LOC100306505 (UspA domain-containing protein) in Glycine max [C6SZN6]

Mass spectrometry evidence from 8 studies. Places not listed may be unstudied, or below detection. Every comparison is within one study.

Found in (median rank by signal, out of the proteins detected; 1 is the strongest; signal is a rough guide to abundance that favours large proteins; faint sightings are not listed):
* alternative protein food | #320 of 4300 (1 study)
* radicle | #300 of 3100 (1 study)
* seed | #400 of 3500 (1 study)
* leaf (Glycine max with Tetranychus urticae) | #210 of 840 (1 study)
* root | #690 of 5500 (1 study)
* tofu | #730 of 1300 (1 study)
* leaf | #850 of 1800 (3 studies, 250 to 880)